PP_0765 – Adhesin in Pseudomonas putida

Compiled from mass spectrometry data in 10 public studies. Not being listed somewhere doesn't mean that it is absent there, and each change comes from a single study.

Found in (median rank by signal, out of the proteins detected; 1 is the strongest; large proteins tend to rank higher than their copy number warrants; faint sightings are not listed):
- cultured cells	#370 of 1900 (9 studies, middle half 340 to 450)

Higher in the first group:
- L-malate added to D-alanine vs D-alanine alone — engineered Pseudomonas putida KT2440 strain grown in M9 minimal medium — 8.3x (n=3)
- acetate vs glucose as carbon source — Pseudomonas putida KT2440 wild-type strain cultures — 30x (n=3)
- evolved strain LSM1 vs parental strain JE3692, both in high sugar mixture medium — cells of engineered Pseudomonas putida KT2440 strains — 2.8x (n=4)
- CRISPRi of PP_0813, PP_0815, PP_1317 vs control strain — Pseudomonas putida KT2440 isoprenol-producing CRISPRi strains — 4.6x (n=3)
- CRISPRi PP_0368+PP_0528+PP_0812 vs control strain — Pseudomonas putida KT2440 CRISPRi strains engineered for isoprenol production — 1.8x (n=3)
- CRISPRi PP_0368+PP_0751+PP_0812+PP_0815 vs control strain — Pseudomonas putida KT2440 CRISPRi strains engineered for isoprenol production — 1.7x (n=3)
- CRISPRi PP_0368+PP_0751+PP_0813 vs control strain — Pseudomonas putida KT2440 CRISPRi strains engineered for isoprenol production — 2x (n=3)
- CRISPRi PP_0368+PP_0812+PP_0813+PP_0815 vs control strain — Pseudomonas putida KT2440 CRISPRi strains engineered for isoprenol production — 2.2x (n=3); this study has 12 more such comparisons

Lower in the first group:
- gacA deletion vs parent strain — engineered Pseudomonas putida KT2440 strain 2162 cells — 2.1x (n=4)
- isoprenol vs no isoprenol — Pseudomonas putida KT2440 strain HGL0640 cultured in M9 glucose medium — 3x (n=3)
- CRISPRi PP_0368+PP_0437 vs control strain — Pseudomonas putida KT2440 CRISPRi strains engineered for isoprenol production — 1.6x (n=3)
- CRISPRi PP_0751+PP_2136 vs control strain — Pseudomonas putida KT2440 CRISPRi strains engineered for isoprenol production — 2.4x (n=3)
- acetate-evolved clone vs parental strain, both grown in 100 mM acetate — genome-reduced Pseudomonas putida KT2440 SEM1.4 cells grown on acetate minimal medium — 62x (n=4)
- gacA E197K and fabB L77P double mutant vs parental strain, both grown in 100 mM acetate — genome-reduced Pseudomonas putida KT2440 SEM1.4 cells grown on acetate minimal medium — 17x (n=4)